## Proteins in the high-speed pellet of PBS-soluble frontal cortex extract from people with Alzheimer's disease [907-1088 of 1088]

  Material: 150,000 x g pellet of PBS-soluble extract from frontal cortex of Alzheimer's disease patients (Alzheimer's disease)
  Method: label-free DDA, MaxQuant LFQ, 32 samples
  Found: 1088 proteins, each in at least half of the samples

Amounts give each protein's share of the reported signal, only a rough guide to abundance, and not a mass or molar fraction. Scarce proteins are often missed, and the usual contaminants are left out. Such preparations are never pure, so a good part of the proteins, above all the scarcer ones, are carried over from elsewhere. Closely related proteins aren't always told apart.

907. CP [P00450] — 38 ppm, detected in 24 of 32, annotated in: secreted
908. PRELP [P51888] — 38 ppm, detected in 17 of 32, annotated in: secreted and extracellular space
909. TLN2 [Q9Y4G6] — 38 ppm, detected in 22 of 32, annotated in: cytoplasm and cell junction
910. ENDOD1 [O94919] — 38 ppm, detected in 25 of 32, annotated in: secreted
911. ANXA3 [P12429] — 37 ppm, detected in 24 of 32
912. BCAS1 [O75363] — 37 ppm, detected in 19 of 32, annotated in: cytoplasm
913. ANXA4 [P09525] — 37 ppm, detected in 23 of 32, annotated in: zymogen granule membrane
914. GMPR2 [Q9P2T1] — 37 ppm, detected in 17 of 32
915. S100A11 [P31949] — 37 ppm, detected in 16 of 32, annotated in: cytoplasm and nucleus
916. MGST3 [O14880] — 37 ppm, detected in 19 of 32, annotated in: mitochondrion
917. RPH3A [Q9Y2J0] — 37 ppm, detected in 23 of 32, annotated in: cytoplasmic vesicle and secretory vesicle
918. RPS24 [P62847] — 37 ppm, detected in 17 of 32, annotated in: cytoplasm and nucleus
919. MAOA [P21397] — 37 ppm, detected in 23 of 32, annotated in: mitochondrion
920. UBE2M [P61081] — 36 ppm, detected in 22 of 32
921. HEBP1 [Q9NRV9] — 36 ppm, detected in 20 of 32, annotated in: cytoplasm
922. TTR [P02766] — 36 ppm, detected in 26 of 32, annotated in: secreted and cytoplasm
923. CDH13 [P55290] — 36 ppm, detected in 22 of 32, annotated in: cell membrane and cytoplasm
924. HPCA [P84074] — 36 ppm, detected in 23 of 32, annotated in: cytoplasm and cytosol
925. CLIP2 [Q9UDT6] — 36 ppm, detected in 23 of 32, annotated in: cytoplasm and cytoskeleton
926. CYRIA [Q9H0Q0] — 35 ppm, detected in 20 of 32, annotated in: membrane
927. SLC44A2 [Q8IWA5] — 35 ppm, detected in 19 of 32, annotated in: cell membrane and mitochondrion
928. THOP1 [P52888] — 35 ppm, detected in 23 of 32, annotated in: cytoplasm
929. EPN1 [Q9Y6I3] — 35 ppm, detected in 21 of 32, annotated in: cytoplasm and cell membrane
930. UQCRB [P14927] — 35 ppm, detected in 21 of 32, annotated in: mitochondrion
931. CLIC4 [Q9Y696] — 35 ppm, detected in 21 of 32, annotated in: cytoplasm and cytoskeleton
932. C4BPA [P04003] — 35 ppm, detected in 16 of 32, annotated in: secreted
933. RPLP0/RPLP0P6 [P05388] — 35 ppm, detected in 18 of 32, annotated in: nucleus and cytoplasm
934. COPS5 [Q92905] — 35 ppm, detected in 19 of 32, annotated in: cytoplasm and cytosol
935. RO60 [P10155] — 35 ppm, detected in 20 of 32, annotated in: cytoplasm
936. CD200 [P41217] — 34 ppm, detected in 18 of 32, annotated in: cell membrane
937. HP1BP3 [Q5SSJ5] — 34 ppm, detected in 17 of 32, annotated in: nucleus and chromosome
938. ATP5F1C [P36542] — 34 ppm, detected in 20 of 32, annotated in: mitochondrion
939. DTD1 [Q8TEA8] — 33 ppm, detected in 21 of 32, annotated in: nucleus and cytoplasm
940. PRMT5 [O14744] — 33 ppm, detected in 20 of 32, annotated in: cytoplasm and nucleus
941. RAB1B [Q9H0U4] — 33 ppm, detected in 18 of 32, annotated in: cytoplasm and membrane
942. LRRC47 [Q8N1G4] — 33 ppm, detected in 20 of 32
943. ACBD7 [Q8N6N7] — 33 ppm, detected in 17 of 32
944. YARS1 [P54577] — 33 ppm, detected in 20 of 32, annotated in: cytoplasm and nucleus
945. CMPK1 [P30085] — 33 ppm, detected in 25 of 32, annotated in: nucleus and cytoplasm
946. HNRNPL [P14866] — 33 ppm, detected in 19 of 32, annotated in: nucleus and nucleoplasm
947. IMMT [Q16891] — 33 ppm, detected in 20 of 32, annotated in: mitochondrion
948. SYNPR [Q8TBG9] — 32 ppm, detected in 16 of 32, annotated in: cytoplasmic vesicle and secretory vesicle
949. ARHGAP1 [Q07960] — 32 ppm, detected in 20 of 32, annotated in: cytoplasm
950. RPSA [P08865] — 32 ppm, detected in 22 of 32, annotated in: cell membrane and cytoplasm
951. ARF5 [P84085] — 32 ppm, detected in 22 of 32, annotated in: Golgi and cytoplasm
952. NIF3L1 [Q9GZT8] — 32 ppm, detected in 17 of 32, annotated in: cytoplasm and nucleus
953. BGN [P21810] — 31 ppm, detected in 17 of 32, annotated in: secreted and extracellular space
954. DMXL2 [Q8TDJ6] — 31 ppm, detected in 18 of 32, annotated in: cytoplasmic vesicle and secretory vesicle
955. MAN2C1 [Q9NTJ4] — 31 ppm, detected in 20 of 32, annotated in: cytoplasm
956. SLC8A2 [Q9UPR5] — 31 ppm, detected in 19 of 32, annotated in: cell membrane and basolateral cell membrane
957. RPL18A [Q02543] — 31 ppm, detected in 19 of 32, annotated in: cytoplasm
958. NUDT5 [Q9UKK9] — 31 ppm, detected in 18 of 32, annotated in: nucleus
959. GSK3A [P49840] — 31 ppm, detected in 27 of 32
960. HAPLN1 [P10915] — 31 ppm, detected in 21 of 32, annotated in: secreted and extracellular space
961. COPS2 [P61201] — 31 ppm, detected in 16 of 32, annotated in: cytoplasm and nucleus
962. GPRIN1 [Q7Z2K8] — 30 ppm, detected in 22 of 32, annotated in: cell membrane and cell projection
963. ACOT13 [Q9NPJ3] — 30 ppm, detected in 17 of 32, annotated in: cytoplasm and cytosol
964. XPNPEP1 [Q9NQW7] — 30 ppm, detected in 20 of 32, annotated in: cytoplasm and cytosol
965. PHYHIP [Q92561] — 30 ppm, detected in 19 of 32
966. GET3 [O43681] — 30 ppm, detected in 20 of 32, annotated in: cytoplasm and endoplasmic reticulum
967. PSMC1 [P62191] — 30 ppm, detected in 19 of 32, annotated in: cytoplasm and nucleus
968. NIT1 [Q86X76] — 29 ppm, detected in 19 of 32, annotated in: mitochondrion and cytoplasm
969. PTGES3 [Q15185] — 29 ppm, detected in 20 of 32, annotated in: cytoplasm
970. CORO1B [Q9BR76] — 29 ppm, detected in 22 of 32, annotated in: cytoplasm and cytoskeleton
971. CACNA2D1 [P54289] — 29 ppm, detected in 24 of 32, annotated in: membrane and cell membrane
972. JPT1 [Q9UK76] — 29 ppm, detected in 17 of 32, annotated in: nucleus and cytoplasm
973. SH3GL3 [Q99963] — 29 ppm, detected in 22 of 32, annotated in: cytoplasm and early endosome membrane
974. SLC2A3/SLC2A14 [P11169] — 29 ppm, detected in 18 of 32, annotated in: cell membrane and perikaryon
975. MTHFD1 [P11586] — 29 ppm, detected in 22 of 32, annotated in: cytoplasm
976. ATIC [P31939] — 29 ppm, detected in 20 of 32, annotated in: cytoplasm and cytosol
977. NCALD [P61601] — 29 ppm, detected in 21 of 32
978. ATP5ME [P56385] — 29 ppm, detected in 16 of 32, annotated in: mitochondrion
979. RAB21 [Q9UL25] — 28 ppm, detected in 22 of 32, annotated in: endoplasmic reticulum and Golgi
980. INA [Q16352] — 28 ppm, detected in 21 of 32
981. HNRNPR [O43390] — 28 ppm, detected in 16 of 32, annotated in: nucleus and microsome
982. OGDH [Q02218] — 28 ppm, detected in 16 of 32, annotated in: mitochondrion and nucleus
983. ATOX1 [O00244] — 28 ppm, detected in 17 of 32
984. DLG4 [P78352] — 27 ppm, detected in 18 of 32, annotated in: cell membrane and postsynaptic density
985. NDUFS1 [P28331] — 27 ppm, detected in 17 of 32, annotated in: mitochondrion
986. PHF24 [Q9UPV7] — 27 ppm, detected in 19 of 32
987. UBE2Z [Q9H832] — 27 ppm, detected in 20 of 32, annotated in: cytoplasm and nucleus
988. RARS1 [P54136] — 27 ppm, detected in 19 of 32, annotated in: cytoplasm and cytosol
989. PSMC3 [P17980] — 27 ppm, detected in 19 of 32, annotated in: cytoplasm and nucleus
990. PHB2 [Q99623] — 27 ppm, detected in 20 of 32, annotated in: mitochondrion and cytoplasm
991. CRKL [P46109] — 26 ppm, detected in 17 of 32
992. VAMP1 [P23763] — 26 ppm, detected in 17 of 32, annotated in: cytoplasmic vesicle and secretory vesicle
993. RUFY3 [Q7L099] — 26 ppm, detected in 16 of 32, annotated in: cytoplasm and endomembrane system
994. RANBP1 [P43487] — 26 ppm, detected in 17 of 32
995. WASL [O00401] — 26 ppm, detected in 21 of 32, annotated in: cytoplasm and cytoskeleton
996. TIMM13 [Q9Y5L4] — 26 ppm, detected in 21 of 32, annotated in: mitochondrion
997. RPL36 [Q9Y3U8] — 26 ppm, detected in 17 of 32, annotated in: cytoplasm and cytosol
998. COA6 [Q5JTJ3] — 26 ppm, detected in 23 of 32, annotated in: mitochondrion
999. SPP1 [P10451] — 26 ppm, detected in 17 of 32, annotated in: secreted
1000. NADK2 [Q4G0N4] — 26 ppm, detected in 18 of 32, annotated in: mitochondrion
1001. ARF4 [P18085] — 25 ppm, detected in 20 of 32, annotated in: Golgi and membrane
1002. CLSTN1 [O94985] — 25 ppm, detected in 22 of 32, annotated in: postsynaptic cell membrane and endoplasmic reticulum
1003. PPP1R1B [Q9UD71] — 25 ppm, detected in 21 of 32, annotated in: cytoplasm
1004. WBP2 [Q969T9] — 25 ppm, detected in 16 of 32, annotated in: cytoplasm and nucleus
1005. PSMC6 [P62333] — 25 ppm, detected in 16 of 32, annotated in: cytoplasm and nucleus
1006. MTMR12 [Q9C0I1] — 25 ppm, detected in 17 of 32, annotated in: cytoplasm and sarcoplasmic reticulum
1007. ACADVL [P49748] — 25 ppm, detected in 20 of 32, annotated in: mitochondrion
1008. APMAP [Q9HDC9] — 24 ppm, detected in 18 of 32, annotated in: membrane
1009. ACADS [P16219] — 24 ppm, detected in 18 of 32, annotated in: mitochondrion
1010. TPP2 [P29144] — 24 ppm, detected in 16 of 32, annotated in: cytoplasm and nucleus
1011. AGAP3 [Q96P47] — 24 ppm, detected in 26 of 32, annotated in: cytoplasm
1012. TIMM8A [O60220] — 24 ppm, detected in 21 of 32, annotated in: mitochondrion
1013. RBX1 [P62877] — 24 ppm, detected in 17 of 32, annotated in: cytoplasm and nucleus
1014. CNTNAP2 [Q9UHC6] — 24 ppm, detected in 20 of 32, annotated in: membrane and cell projection
1015. SLC25A12 [O75746] — 24 ppm, detected in 23 of 32, annotated in: mitochondrion
1016. CPE [P16870] — 24 ppm, detected in 18 of 32, annotated in: cytoplasmic vesicle and secretory vesicle
1017. PSMD6 [Q15008] — 24 ppm, detected in 19 of 32
1018. ACSL6 [Q9UKU0] — 24 ppm, detected in 16 of 32, annotated in: mitochondrion and peroxisome
1019. HNRNPC [P07910] — 23 ppm, detected in 19 of 32, annotated in: nucleus
1020. GAS7 [O60861] — 23 ppm, detected in 21 of 32, annotated in: cytoplasm
1021. DMTN [Q08495] — 23 ppm, detected in 18 of 32, annotated in: cytoplasm and cytosol
1022. DIP2B [Q9P265] — 23 ppm, detected in 22 of 32, annotated in: cell projection and dendrite
1023. PLCD1 [P51178] — 23 ppm, detected in 22 of 32
1024. TPM2 [P07951] — 23 ppm, detected in 16 of 32, annotated in: cytoplasm and cytoskeleton
1025. ATP5PF [P18859] — 23 ppm, detected in 16 of 32, annotated in: mitochondrion
1026. HUWE1 [Q7Z6Z7] — 22 ppm, detected in 18 of 32, annotated in: cytoplasm and nucleus
1027. SEC22B [O75396] — 22 ppm, detected in 19 of 32, annotated in: endoplasmic reticulum and Golgi
1028. KIF21A [Q7Z4S6] — 22 ppm, detected in 18 of 32, annotated in: cytoplasm and cytoskeleton
1029. IDH3B [O43837] — 22 ppm, detected in 17 of 32, annotated in: mitochondrion
1030. PRKCB [P05771] — 22 ppm, detected in 16 of 32, annotated in: cytoplasm and nucleus
1031. TOMM70 [O94826] — 22 ppm, detected in 17 of 32, annotated in: mitochondrion
1032. PNP [P00491] — 22 ppm, detected in 17 of 32, annotated in: cytoplasm
1033. APOC3 [P02656] — 22 ppm, detected in 19 of 32, annotated in: secreted
1034. ABHD14B [Q96IU4] — 22 ppm, detected in 18 of 32, annotated in: cytoplasm and nucleus
1035. FERMT2 [Q96AC1] — 21 ppm, detected in 21 of 32, annotated in: cytoplasm and cell cortex
1036. WDR44 [Q5JSH3] — 21 ppm, detected in 23 of 32, annotated in: cytoplasm and cytosol
1037. EIF2S1 [P05198] — 21 ppm, detected in 18 of 32, annotated in: cytoplasm and stress granule
1038. SCCPDH [Q8NBX0] — 21 ppm, detected in 21 of 32
1039. GDAP1 [Q8TB36] — 21 ppm, detected in 17 of 32, annotated in: mitochondrion and cytoplasm
1040. EIF3L [Q9Y262] — 21 ppm, detected in 17 of 32, annotated in: cytoplasm
1041. UBA3 [Q8TBC4] — 21 ppm, detected in 21 of 32
1042. RPL10 [P27635] — 21 ppm, detected in 19 of 32, annotated in: cytoplasm
1043. ELOC [Q15369] — 20 ppm, detected in 19 of 32, annotated in: nucleus
1044. CPNE3 [O75131] — 20 ppm, detected in 18 of 32, annotated in: nucleus and cytoplasm
1045. CMBL [Q96DG6] — 20 ppm, detected in 20 of 32, annotated in: cytoplasm and cytosol
1046. SYN3 [O14994] — 20 ppm, detected in 19 of 32, annotated in: cytoplasmic vesicle and secretory vesicle
1047. PDCD5 [O14737] — 20 ppm, detected in 16 of 32
1048. CCDC6 [Q16204] — 20 ppm, detected in 16 of 32, annotated in: cytoplasm and cytoskeleton
1049. TMEM30A [Q9NV96] — 19 ppm, detected in 16 of 32, annotated in: membrane and cell membrane
1050. CNTN2 [Q02246] — 19 ppm, detected in 21 of 32, annotated in: cell membrane
1051. DBNL [Q9UJU6] — 19 ppm, detected in 22 of 32, annotated in: cytoplasm and cytoskeleton
1052. EPS15L1 [Q9UBC2] — 18 ppm, detected in 17 of 32, annotated in: cell membrane and nucleus
1053. PTGR1 [Q14914] — 18 ppm, detected in 16 of 32, annotated in: cytoplasm
1054. EHD1 [Q9H4M9] — 18 ppm, detected in 16 of 32, annotated in: recycling endosome membrane and early endosome membrane
1055. CTNNB1 [P35222] — 17 ppm, detected in 21 of 32, annotated in: cytoplasm and nucleus
1056. SFXN1 [Q9H9B4] — 17 ppm, detected in 16 of 32, annotated in: mitochondrion
1057. HEBP2 [Q9Y5Z4] — 17 ppm, detected in 18 of 32, annotated in: cytoplasm and mitochondrion
1058. GATD1 [Q8NB37] — 17 ppm, detected in 18 of 32, annotated in: secreted and early endosome
1059. AGO2 [Q9UKV8] — 17 ppm, detected in 17 of 32, annotated in: cytoplasm and p-body
1060. XRCC5 [P13010] — 17 ppm, detected in 16 of 32, annotated in: nucleus and nucleolus
1061. PDE1A [P54750] — 17 ppm, detected in 16 of 32
1062. PLIN3 [O60664] — 17 ppm, detected in 18 of 32, annotated in: lipid droplet and endosome membrane
1063. DDX6 [P26196] — 16 ppm, detected in 18 of 32, annotated in: cytoplasm and p-body
1064. SEPTIN10 [Q9P0V9] — 16 ppm, detected in 19 of 32, annotated in: cytoplasm and cytoskeleton
1065. ITIH4 [Q14624] — 16 ppm, detected in 18 of 32, annotated in: secreted
1066. ATP5MF [P56134] — 16 ppm, detected in 16 of 32, annotated in: mitochondrion
1067. ALCAM [Q13740] — 16 ppm, detected in 16 of 32, annotated in: cell membrane and cell projection
1068. SGTA [O43765] — 15 ppm, detected in 17 of 32, annotated in: cytoplasm and nucleus
1069. MAPRE1 [Q15691] — 15 ppm, detected in 20 of 32, annotated in: cytoplasm and cytoskeleton
1070. PFDN4 [Q9NQP4] — 15 ppm, detected in 20 of 32, annotated in: nucleus and cytoplasm
1071. BAG3 [O95817] — 14 ppm, detected in 17 of 32, annotated in: nucleus and cytoplasm
1072. NIT2 [Q9NQR4] — 14 ppm, detected in 18 of 32, annotated in: cytoplasm
1073. RUVBL2 [Q9Y230] — 14 ppm, detected in 19 of 32, annotated in: nucleus and nucleoplasm
1074. AIMP1 [Q12904] — 13 ppm, detected in 16 of 32, annotated in: nucleus and cytoplasm
1075. SLC32A1 [Q9H598] — 13 ppm, detected in 16 of 32, annotated in: cytoplasmic vesicle membrane and presynapse
1076. PDIA4 [P13667] — 13 ppm, detected in 16 of 32, annotated in: endoplasmic reticulum and melanosome
1077. CYB5R1 [Q9UHQ9] — 13 ppm, detected in 17 of 32, annotated in: membrane
1078. SVIP [Q8NHG7] — 13 ppm, detected in 18 of 32, annotated in: membrane and smooth endoplasmic reticulum membrane
1079. CDS2 [O95674] — 13 ppm, detected in 16 of 32, annotated in: endoplasmic reticulum
1080. USO1 [O60763] — 13 ppm, detected in 18 of 32, annotated in: cytoplasm and cytosol
1081. RDX [P35241] — 13 ppm, detected in 17 of 32, annotated in: cell membrane and cytoplasm
1082. PAIP1 [Q9H074] — 12 ppm, detected in 16 of 32, annotated in: cytoplasm
1083. XPOT [O43592] — 11 ppm, detected in 16 of 32, annotated in: nucleus and cytoplasm
1084. SLC7A5 [Q01650] — 11 ppm, detected in 16 of 32, annotated in: apical cell membrane and cell membrane
1085. UBE2K [P61086] — 10 ppm, detected in 16 of 32, annotated in: cytoplasm
1086. L3HYPDH [Q96EM0] — 9.7 ppm, detected in 16 of 32
1087. MXRA7 [P84157] — 9.3 ppm, detected in 17 of 32, annotated in: membrane
1088. RABL6 [Q3YEC7] — 9 ppm, detected in 16 of 32, annotated in: cytoplasm and nucleus